# LXN – Latexin, Sus scrofa

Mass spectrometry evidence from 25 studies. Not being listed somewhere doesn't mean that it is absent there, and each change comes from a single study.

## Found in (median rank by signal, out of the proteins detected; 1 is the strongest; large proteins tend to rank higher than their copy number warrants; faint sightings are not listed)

  lung: #460 of 4200 (2 studies, 340 to 580)
  ileal contents: #160 of 270 (1 study)
  lung lower lobe: #650 of 3200 (1 study)
  lung: #630 of 2800 (2 studies, 300 to 960)
  lung upper lobe: #660 of 2900 (1 study)
  cerebral cortex: #1000 of 4600 (1 study)
  liver: #1200 of 5600 (1 study)
  right atrium: #1200 of 5200 (1 study)
  kidney: #940 of 3300 (1 study)
  airway leukocytes: #870 of 2400 (1 study)
  left atrium: #1300 of 5200 (1 study)
  pituitary gland: #1600 of 6400 (1 study)
  heart left ventricle: #1200 of 3500 (1 study)
  right ventricle: #1500 of 5000 (1 study)
  peripheral blood mononuclear cells: #1100 of 2800 (1 study)
  oocytes: #900 of 1700 (1 study)
  jejunum: #790 of 1300 (1 study)
  fermented sausage (Sus scrofa with Lactococcus lactis): #990 of 1900 (1 study)
  jejunum (Sus scrofa domesticus with Porcine epidemic diarrhea virus): #820 of 1300 (1 study)
  left ventricle: #1700 of 5000 (1 study)
  skeletal muscle: #1300 of 3000 (1 study)
  endometrium: #2000 of 5100 (1 study)
  longissimus dorsi muscle: #2100 of 5100 (1 study)
  heart: #1500 of 2400 (1 study)
  pancreas: #2600 of 6500 (2 studies, 2400 to 2700)
  stomach fundus: #1600 of 2400 (1 study)
  caudate nucleus: #2400 of 5100 (1 study)
  distal colon: #2100 of 3200 (1 study)
  granulosa cells: #2500 of 4300 (1 study)
  jejunum: #2300 of 3500 (1 study)
  ileum: #2300 of 3300 (1 study)
  pancreatic ductal organoids: #5100 of 8300 (1 study)

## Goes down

  6 months vs 0 months old, large-body Lijiang pigs — longissimus dorsi muscle of large-body Lijiang pigs — 2.3x (n=3)
  6 months vs 0 months old, small-body Lijiang pigs — longissimus dorsi muscle of small-body Lijiang pigs — 2.1x (n=3)